**dpm-1 (Dolichol-phosphate mannosyltransferase subunit 1), Caenorhabditis elegans [Q9TYJ7]**

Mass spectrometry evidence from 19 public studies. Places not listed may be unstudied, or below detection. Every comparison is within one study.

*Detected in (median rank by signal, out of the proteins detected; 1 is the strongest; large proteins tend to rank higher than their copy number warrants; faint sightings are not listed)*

- intestine	#820 of 2100 (1 study)
- whole animal	#1400 of 5000 (3 studies, 1400 to 2400)
- larva	#1400 of 3300 (1 study)
- whole organism	#1700 of 5100 (3 studies, 1000 to 2400)
- whole body	#1900 of 5100 (4 studies, 860 to 2300)
- L4 larva	#1100 of 1700 (1 study)
- dauer larva	#1500 of 3100 (1 study)
- young adult	#2100 of 5200 (2 studies, 1800 to 2500)
- adult worm	#1400 of 2100 (1 study)

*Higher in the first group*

- day 6 vs day 0, wild type, in insoluble protein aggregates from Caenorhabditis elegans: 1.7-fold (n=3)
- added Sip1 vs no added chaperone, in insoluble fraction of lysate from non-synchronized hsp-17 deletion Caenorhabditis elegans heated at 37 °C: 2.1-fold (n=4)
- day 5 vs day 1 of adulthood, wild type, in whole adult C. elegans worms: 1.7-fold (n=4)
- day 15 vs day 1 of adulthood, wild type, in whole adult C. elegans worms: 2.2-fold (n=4)

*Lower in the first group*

- added Hsp17 vs no added chaperone, in soluble fraction of lysate from non-synchronized hsp-17 deletion Caenorhabditis elegans heated at 37 °C: 3-fold (n=4)
- added Sip1 vs no added chaperone, in soluble fraction of lysate from non-synchronized hsp-17 deletion Caenorhabditis elegans heated at 37 °C: 2.7-fold (n=4)

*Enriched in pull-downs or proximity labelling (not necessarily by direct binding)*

- ENDU-2::EGFP pull-down vs control pull-down, in anti-GFP immunoprecipitates from Caenorhabditis elegans animals: quantified only in ENDU-2 IP (n=2)

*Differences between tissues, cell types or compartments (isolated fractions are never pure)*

- gonad vs intestine, single-worm tissue, in Caenorhabditis elegans: 10-fold lower (n=6)
- gonad vs intestine, tissue pooled from five worms, in Caenorhabditis elegans: 4.5-fold lower (n=4)
- gonad vs intestine, in Caenorhabditis elegans: 12-fold lower (n=3)